**Small molecules identified in lung and trachea tissue of uninfected C57BL/6J mice**

Female C57BL/6J mice were inoculated intranasally with phosphate-buffered saline as mock-infected controls in an influenza A virus study. Three days later the lungs were cut systematically into lobe segments and the upper trachea was collected. Polar and organic extracts were combined and analysed by reverse-phase LC-MS/MS in positive mode, with compounds named by matching fragment spectra to libraries.

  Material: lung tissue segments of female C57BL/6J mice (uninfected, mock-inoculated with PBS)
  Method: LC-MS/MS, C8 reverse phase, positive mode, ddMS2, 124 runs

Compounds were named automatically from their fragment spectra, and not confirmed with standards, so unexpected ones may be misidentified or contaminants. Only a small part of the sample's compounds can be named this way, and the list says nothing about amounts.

| name | runs identified in |
| --- | --- |
| Arginine | 123/124 |
| Glycerophosphocholine | 123/124 |
| Lumichrome | 119/124 |
| 5'-Deoxy-5'-(methylsulfinyl)adenosine | 107/124 |
| Pantothenic acid | 98/124 |
| Taurine | 92/124 |
| Glutamic acid | 87/124 |
| Tryptophan | 70/124 |
| Ergothioneine | 63/124 |
| Kynurenine | 49/124 |
| Histidine | 36/124 |
| Spermidine | 35/124 |
| Phosphocholine | 34/124 |
| Glu-Tyr | 26/124 |
| Spermine | 20/124 |
| Inosine | 19/124 |
| S-Adenosylmethionine | 19/124 |
| Methionine | 10/124 |
| Glutamine | 7/124 |

Most identifications are amino acids and their derivatives, including arginine, glutamate, tryptophan and kynurenine, along with choline head-group metabolites (glycerophosphocholine, phosphocholine), taurine and the polyamines spermidine and spermine. Ergothioneine comes from the diet, and lumichrome is a breakdown product of riboflavin. The lung is highly vascular, so some of these molecules probably come from the blood in the tissue. The 124 runs are lung and trachea segments from only 10 mice, about a dozen per animal, so they are not independent individuals.